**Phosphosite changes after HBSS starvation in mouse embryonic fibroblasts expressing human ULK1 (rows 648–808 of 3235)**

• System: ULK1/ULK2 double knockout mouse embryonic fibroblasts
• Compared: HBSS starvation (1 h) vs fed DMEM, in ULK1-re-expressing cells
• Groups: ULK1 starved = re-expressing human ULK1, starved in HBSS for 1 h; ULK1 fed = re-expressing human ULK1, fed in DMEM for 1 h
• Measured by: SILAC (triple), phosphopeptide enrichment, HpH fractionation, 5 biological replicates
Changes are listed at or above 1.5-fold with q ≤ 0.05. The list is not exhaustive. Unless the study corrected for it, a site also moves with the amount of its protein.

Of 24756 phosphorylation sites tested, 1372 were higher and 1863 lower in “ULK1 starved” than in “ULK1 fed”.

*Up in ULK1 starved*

| symbol | residue | accession | protein name | fold change | replicates agreeing |
| --- | --- | --- | --- | --- | --- |
| Dgcr8 | S373 | Q9EQM6 | Microprocessor complex subunit DGCR8 | 2.2-fold | 5/5 |
| Rims2 | S479 | Q9EQZ7 | Regulating synaptic membrane exocytosis protein 2 | 2.2-fold | 5/5 |
| Sh2b2 | S588 | Q9JID9 | SH2B adapter protein 2 | 2.2-fold | 4/4 |
| Phka1 | S982 | P18826 | Phosphorylase b kinase regulatory subunit alpha, skeletal muscle isoform | 2.2-fold | 2/2 |
| Nrbp1 | S11 | Q99J45 | Nuclear receptor-binding protein | 2.2-fold | 3/3 |
| Srp72 | S621 | F8VQC1 | Signal recognition particle subunit SRP72 | 2.2-fold | 5/5 |
| Esco2 | S309 | Q8CIB9 | N-acetyltransferase ESCO2 | 2.2-fold | 5/5 |
| Rabgap1 | S56 | A2AWA9 | Rab GTPase-activating protein 1 | 2.2-fold | 2/2 |
| Wdr13 | S79 | Q91V09 | WD repeat-containing protein 13 | 2.2-fold | 3/3 |
| Chaf1a | S187 | Q9QWF0 | Chromatin assembly factor 1 subunit A | 2.2-fold | 3/3 |
| Ubp1 | S54 | Q811S7 | Upstream-binding protein 1 | 2.2-fold | 4/4 |
| Ogfr | S310 | Q99PG2 | Opioid growth factor receptor | 2.2-fold | 4/4 |
| Micall2 | T147 | Q3TN34 | MICAL-like protein 2 | 2.2-fold | 2/2 |
| Hook3 | S238 | Q8BUK6 | Protein Hook homolog 3 | 2.2-fold | 5/5 |
| Fgd3 | S543 | O88842 | FYVE, RhoGEF and PH domain-containing protein 3 | 2.2-fold | 2/2 |
| Map1b | S1815 | P14873 | Microtubule-associated protein 1B | 2.2-fold | 5/5 |
| Palm | S108 | Q9Z0P4 | Paralemmin-1 | 2.2-fold | 5/5 |
| Psd3 | S383 | Q2PFD7 | PH and SEC7 domain-containing protein 3 | 2.2-fold | 4/4 |
| Pphln1 | S215 | Q8K2H1 | Periphilin-1 | 2.2-fold | 5/5 |
| Gsk3b | S389 | Q9WV60 | Glycogen synthase kinase-3 beta | 2.1-fold | 5/5 |
| Znf622 | S368 | Q91VY9 | Cytoplasmic 60S subunit biogenesis factor ZNF622 | 2.1-fold | 3/3 |
| Aldh18a1 | S429 | Q9Z110 | Delta-1-pyrroline-5-carboxylate synthase | 2.1-fold | 4/4 |
| Cstpp1 | S296 | Q8BHR8 | Centriolar satellite-associated tubulin polyglutamylase complex regulator 1 | 2.1-fold | 5/5 |
| Dennd1b | S516 | Q3U1T9 | DENN domain-containing protein 1B | 2.1-fold | 4/4 |
| Lmnb1 | S14 | P14733 | Lamin-B1 | 2.1-fold | 4/4 |
| Zdhhc18 | S53 | Q5Y5T2 | Palmitoyltransferase ZDHHC18 | 2.1-fold | 3/3 |
| Nek1 | S953 | P51954 | Serine/threonine-protein kinase Nek1 | 2.1-fold | 5/5 |
| Pds5b | S1162 | Q4VA53 | Sister chromatid cohesion protein PDS5 homolog B | 2.1-fold | 5/5 |
| Arhgef11 | S295 | Q68FM7 | Rho guanine nucleotide exchange factor 11 | 2.1-fold | 5/5 |
| Stk11ip | S393 | Q3TAA7 | Serine/threonine-protein kinase 11-interacting protein | 2.1-fold | 3/3 |
| Orc1 | S255 | Q9Z1N2 | Origin recognition complex subunit 1 | 2.1-fold | 5/5 |
| Hectd1 | S1572 | Q69ZR2 | E3 ubiquitin-protein ligase HECTD1 | 2.1-fold | 5/5 |
| Mepce | T188 | Q8K3A9 | 7SK snRNA methylphosphate capping enzyme | 2.1-fold | 5/5 |
| Cabin1 | S20 | G3X8Q1 | Calcineurin-binding protein cabin-1 | 2.1-fold | 5/5 |
| Foxo1 | S300 | Q9R1E0 | Forkhead box protein O1 | 2.1-fold | 4/5 |
| Yap1 | S46 | P46938 | Transcriptional coactivator YAP1 | 2.1-fold | 5/5 |
| Nes | S1188 | Q6P5H2 | Nestin | 2.1-fold | 5/5 |
| Tlk1 | S74 | Q8C0V0 | Serine/threonine-protein kinase tousled-like 1 | 2.1-fold | 4/4 |
| Fbh1 | S172 | Q8K2I9 | F-box DNA helicase 1 | 2.1-fold | 5/5 |
| Supt5h | S669 | O55201 | Transcription elongation factor SPT5 | 2.1-fold | 5/5 |
| Zbtb21 | T459 | E9Q444 | Zinc finger and BTB domain containing 21 | 2.1-fold | 5/5 |
| Chd3 | T1621 | B1AR17 | Chromodomain helicase DNA binding protein 3 | 2.1-fold | 2/2 |
| Slc9a1 | S603 | Q61165 | Sodium/hydrogen exchanger 1 | 2.1-fold | 5/5 |
| Mov10 | S970 | P23249 | Putative helicase MOV-10 | 2.1-fold | 5/5 |
| Fam193b | S764 | Q3U2K0 | Protein FAM193B | 2.1-fold | 5/5 |
| Pphln1 | T214 | Q8K2H1 | Periphilin-1 | 2.1-fold | 5/5 |
| Slc1a4 | S507 | O35874 | Neutral amino acid transporter A | 2.1-fold | 5/5 |
| Nmd3 | S468 | Q99L48 | 60S ribosomal export protein NMD3 | 2.1-fold | 5/5 |
| Fnip1 | S714 | Q68FD7 | Folliculin-interacting protein 1 | 2.1-fold | 4/4 |
| Gys1 | S721 | Q9Z1E4 | Glycogen [starch] synthase, muscle | 2.1-fold | 4/4 |
| Srrm2 | S1343 | Q8BTI8 | Serine/arginine repetitive matrix protein 2 | 2.1-fold | 5/5 |
| Fxr2 | S477 | Q9WVR4 | RNA-binding protein FXR2 | 2.1-fold | 5/5 |
| Casp8ap2 | S1516 | Q9WUF3 | CASP8-associated protein 2 | 2.1-fold | 5/5 |
| Rbms1 | S112 | Q91W59 | RNA-binding motif, single-stranded-interacting protein 1 | 2.1-fold | 4/4 |
| Kif5c | S934 | P28738 | Kinesin heavy chain isoform 5C | 2.1-fold | 5/5 |
| Slc30a7 | S35 | Q9JKN1 | Zinc transporter 7 | 2.1-fold | 3/3 |
| Maged2 | S101 | Q9ER67 | Melanoma-associated antigen D1 | 2.1-fold | 5/5 |
| Pla2g4a | T268 | P47713 | Cytosolic phospholipase A2 | 2.1-fold | 5/5 |
| Frmd6 | S544 | Q8C0V9 | FERM domain-containing protein 6 | 2.1-fold | 5/5 |
| Fmn1 | S837 | Q05860 | Formin-1 | 2.1-fold | 5/5 |
| Wdr90 | S16 | Q6ZPG2 | WD repeat-containing protein 90 | 2.1-fold | 4/4 |
| Gm8730 | S304 | E9Q070 | 60S acidic ribosomal protein P0 | 2.1-fold | 3/3 |
| Map1b | S1141 | P14873 | Microtubule-associated protein 1B | 2.1-fold | 4/4 |
| Skp1 | T131 | Q9WTX5 | S-phase kinase-associated protein 1 | 2.1-fold | 5/5 |
| Magi3 | S1232 | Q9EQJ9 | Membrane-associated guanylate kinase, WW and PDZ domain-containing protein 3 | 2.1-fold | 4/4 |
| Ranbp2 | S2348 | Q9ERU9 | E3 SUMO-protein ligase RanBP2 | 2.1-fold | 5/5 |
| Plcd3 | S485 | Q8K2J0 | 1-phosphatidylinositol 4,5-bisphosphate phosphodiesterase delta-3 | 2.1-fold | 5/5 |
| Per1 | S1099 and/or S1102 | O35973 | Period circadian protein homolog 1 | 2.1-fold | 3/3 |
| Ranbp2 | T2287 | Q9ERU9 | E3 SUMO-protein ligase RanBP2 | 2.1-fold | 5/5 |
| Nfatc4 | S281 | Q8K120 | Nuclear factor of activated T-cells, cytoplasmic 4 | 2.1-fold | 3/3 |
| Map1b | S1151 | P14873 | Microtubule-associated protein 1B | 2.1-fold | 5/5 |
| Ash1l | S1700 | Q99MY8 | Histone-lysine N-methyltransferase ASH1L | 2.1-fold | 4/4 |
| Phldb1 | S687 | Q6PDH0 | Pleckstrin homology-like domain family B member 1 | 2.1-fold | 5/5 |
| Prr12 | T1295 | E9PYL2 | Proline-rich protein 12 | 2.1-fold | 5/5 |
| Pex19 | S66 | Q8VCI5 | Peroxisomal biogenesis factor 19 | 2.1-fold | 5/5 |
| Toe1 | S375 | Q9D2E2 | Target of EGR1 protein 1 | 2.1-fold | 3/3 |
| Ube4b | S1136 | Q9ES00 | Ubiquitin conjugation factor E4 B | 2.1-fold | 5/5 |
| Abcf1 | S103 | Q6P542 | ATP-binding cassette sub-family F member 1 | 2.1-fold | 4/5 |
| Map1b | S1373 | P14873 | Microtubule-associated protein 1B | 2.1-fold | 5/5 |
| Dusp9 | S424 | Q7TNL7 | Dual specificity protein phosphatase | 2.1-fold | 4/4 |
| Cip2a | T586 | Q8BWY9 | Protein CIP2A | 2.1-fold | 5/5 |

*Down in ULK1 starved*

| symbol | site | protein id | protein | fold change | replicates agreeing |
| --- | --- | --- | --- | --- | --- |
| Cic | S1511 | Q924A2 | Protein capicua homolog | 3-fold | 4/4 |
| Phldb1 | S976 | Q6PDH0 | Pleckstrin homology-like domain family B member 1 | 3-fold | 4/4 |
| Sgta | S307 | Q8BJU0 | Small glutamine-rich tetratricopeptide repeat-containing protein alpha | 3-fold | 5/5 |
| Zxdb | S166 | A2CE44 | Zinc finger X-linked protein ZXDB | 3-fold | 3/3 |
| Grb10 | S96 | Q60760 | Growth factor receptor-bound protein 10 | 3-fold | 5/5 |
| Tiparp | S34 | Q8C1B2 | Protein mono-ADP-ribosyltransferase TIPARP | 3-fold | 3/3 |
| Slc4a4 | S245 | O88343 | Electrogenic sodium bicarbonate cotransporter 1 | 3-fold | 5/5 |
| Cdk14 | S78 | O35495 | Cyclin-dependent kinase 14 | 3-fold | 3/3 |
| Spp1 | S62 | P10923 | Osteopontin | 3-fold | 5/5 |
| Mcf2l | S621 | Q64096 | Guanine nucleotide exchange factor DBS | 3-fold | 5/5 |
| Rps6ka4 | T687 | Q9Z2B9 | Ribosomal protein S6 kinase alpha-4 | 3-fold | 5/5 |
| Dab2 | S401 | P98078 | Disabled homolog 2 | 3-fold | 5/5 |
| Map2 | S1743 | P20357 | Microtubule-associated protein 2 | 3-fold | 3/3 |
| Utp18 | T30 | Q5SSI6 | U3 small nucleolar RNA-associated protein 18 homolog | 3-fold | 5/5 |
| Tacc1 | S253 | Q6Y685 | Transforming acidic coiled-coil-containing protein 1 | 3-fold | 5/5 |
| Slc35e1 | S363 | Q8CD26 | Solute carrier family 35 member E1 | 3-fold | 4/4 |
| Carhsp1 | S53 | Q9CR86 | Calcium-regulated heat stable protein 1 | 3-fold | 5/5 |
| Strip1 | S339 | Q8C079 | Striatin-interacting protein 1 | 3-fold | 3/3 |
| Lpin1 | S328 | Q91ZP3 | Phosphatidate phosphatase LPIN1 | 3-fold | 3/3 |
| Rictor | S1352 | Q6QI06 | Rapamycin-insensitive companion of mTOR | 3-fold | 5/5 |
| Dcun1d4 | S71 | Q8CCA0 | DCN1-like protein 4 | 3-fold | 4/4 |
| Zeb2 | S360 | Q9R0G7 | Zinc finger E-box-binding homeobox 2 | 2.9-fold | 4/4 |
| Rap1gap2 | S26 | Q5SVL6 | Rap1 GTPase-activating protein 2 | 2.9-fold | 4/4 |
| Lmo7 | S1191 | E9PYF4 | LIM domain only 7 | 2.9-fold | 4/4 |
| Tcof1 | S433 | O08784 | Treacle protein | 2.9-fold | 2/2 |
| Bmi1 | S314 | P25916 | Polycomb complex protein BMI-1 | 2.9-fold | 5/5 |
| Ung | S43 | P97931 | Uracil-DNA glycosylase | 2.9-fold | 5/5 |
| Edc3 | S161 | Q8K2D3 | Enhancer of mRNA-decapping protein 3 | 2.9-fold | 5/5 |
| C2cd4c | S175 | Q5HZI2 | C2 calcium-dependent domain-containing protein 4C | 2.9-fold | 4/4 |
| Srrt | S21 | Q99MR6 | Serrate RNA effector molecule homolog | 2.9-fold | 4/4 |
| Zfhx4 | S2334 | Q9JJN2 | Zinc finger homeobox protein 4 | 2.9-fold | 3/3 |
| Ndrg1 | S336 | Q62433 | Protein NDRG1 | 2.9-fold | 5/5 |
| Slc4a4 | S257 | O88343 | Electrogenic sodium bicarbonate cotransporter 1 | 2.9-fold | 5/5 |
| Irs2 | S573 | P81122 | Insulin receptor substrate 2 | 2.9-fold | 3/3 |
| Anln | S444 | Q8K298 | Anillin | 2.9-fold | 5/5 |
| Phrf1 | S1045 | A6H619 | PHD and RING finger domain-containing protein 1 | 2.9-fold | 4/4 |
| Fxyd1 | S83 | Q9Z239 | Phospholemman | 2.9-fold | 2/2 |
| Irs1 | S632 | P35569 | Insulin receptor substrate 1 | 2.9-fold | 5/5 |
| Arhgef7 | T683 | Q9ES28 | Rho guanine nucleotide exchange factor 7 | 2.9-fold | 3/3 |
| Penk | S252 | P22005 | Proenkephalin-A | 2.9-fold | 2/2 |
| Marcks | S160 | P26645 | Myristoylated alanine-rich C-kinase substrate | 2.9-fold | 5/5 |
| Nop56 | S522 | Q9D6Z1 | Nucleolar protein 56 | 2.9-fold | 2/2 |
| Rrm2 | S55 | P11157 | Ribonucleoside-diphosphate reductase subunit M2 | 2.9-fold | 2/2 |
| Erf | S185 | P70459 | ETS domain-containing transcription factor ERF | 2.9-fold | 4/4 |
| Gsk3a | S21 | Q2NL51 | Glycogen synthase kinase-3 alpha | 2.9-fold | 5/5 |
| Sun1 | S48 | Q9D666 | SUN domain-containing protein 1 | 2.9-fold | 5/5 |
| Eif4ebp1 | T36 | Q60876 | Eukaryotic translation initiation factor 4E-binding protein 1 | 2.9-fold | 5/5 |
| Cttnbp2nl | S562 | Q99LJ0 | CTTNBP2 N-terminal-like protein | 2.9-fold | 5/5 |
| Iqsec1 | S106 | Q8R0S2 | IQ motif and SEC7 domain-containing protein 1 | 2.8-fold | 4/4 |
| Eif3c | S11 | Q8R1B4 | Eukaryotic translation initiation factor 3 subunit C | 2.8-fold | 2/2 |
| Mta2 | T534 | Q9R190 | Metastasis-associated protein MTA2 | 2.8-fold | 5/5 |
| Plpp3 | S19 | Q99JY8 | Phospholipid phosphatase 3 | 2.8-fold | 5/5 |
| Rpl13 | S77 | P47963 | Large ribosomal subunit protein eL13 | 2.8-fold | 4/4 |
| Phldb2 | S241 | Q8K1N2 | Pleckstrin homology-like domain family B member 2 | 2.8-fold | 5/5 |
| Atrx | S1979 | Q61687 | Transcriptional regulator ATRX | 2.8-fold | 5/5 |
| Dab2 | T329 | P98078 | Disabled homolog 2 | 2.8-fold | 4/4 |
| Nucks1 | T202 | Q80XU3 | Nuclear ubiquitous casein and cyclin-dependent kinase substrate 1 | 2.8-fold | 4/4 |
| Rasl11a | S217 | Q6IMB1 | Ras-like protein family member 11A | 2.8-fold | 5/5 |
| Lmna | S406 | P48678 | Prelamin-A/C | 2.8-fold | 4/4 |
| Irs2 | S515 | P81122 | Insulin receptor substrate 2 | 2.8-fold | 5/5 |
| Pds5b | T1121 | Q4VA53 | Sister chromatid cohesion protein PDS5 homolog B | 2.8-fold | 5/5 |
| Tacc1 | S376 | Q6Y685 | Transforming acidic coiled-coil-containing protein 1 | 2.8-fold | 5/5 |
| Snx16 | S29 | Q8C080 | Sorting nexin-16 | 2.8-fold | 5/5 |
| Slmap | S148 | Q3URD3 | Sarcolemmal membrane-associated protein | 2.8-fold | 5/5 |
| Farp1 | S875 | F8VPU2 | FERM, ARHGEF and pleckstrin domain-containing protein 1 | 2.8-fold | 5/5 |
| Ank3 | S22 | G5E8K5 | Ankyrin-3 | 2.8-fold | 5/5 |
| Dab2 | S227 | P98078 | Disabled homolog 2 | 2.8-fold | 5/5 |
| Atad2 | S924 | Q8CDM1 | ATPase family AAA domain-containing protein 2 | 2.8-fold | 5/5 |
| Znf521 | S273 | Q6KAS7 | Zinc finger protein 521 | 2.7-fold | 4/4 |
| Capn15 | S311 | Q9JLG8 | Calpain-15 | 2.7-fold | 4/4 |
| Zc3h11a | S740 | Q6NZF1 | Zinc finger CCCH domain-containing protein 11A | 2.7-fold | 5/5 |
| Rab3il1 | S69 | Q8VDV3 | Guanine nucleotide exchange factor for Rab-3A | 2.7-fold | 5/5 |
| Creb3l1 | S244 | Q9Z125 | Cyclic AMP-responsive element-binding protein 3-like protein 1 | 2.7-fold | 4/4 |
| Rps28 | S23 | P62858 | Small ribosomal subunit protein eS28 | 2.7-fold | 5/5 |
| Kmt2c | S2811 | Q8BRH4 | Histone-lysine N-methyltransferase 2C | 2.7-fold | 3/3 |
| Myo9a | S1583 | Q8C170 | Unconventional myosin-IXa | 2.7-fold | 5/5 |
| Phf14 | S828 | Q9D4H9 | PHD finger protein 14 | 2.7-fold | 5/5 |
| Rab3ip | S147 | Q68EF0 | Rab-3A-interacting protein | 2.7-fold | 2/2 |
| Ank3 | T1803 | G5E8K5 | Ankyrin-3 | 2.7-fold | 5/5 |
| Dop1a | T854 | Q8BL99 | Protein DOP1A | 2.7-fold | 3/3 |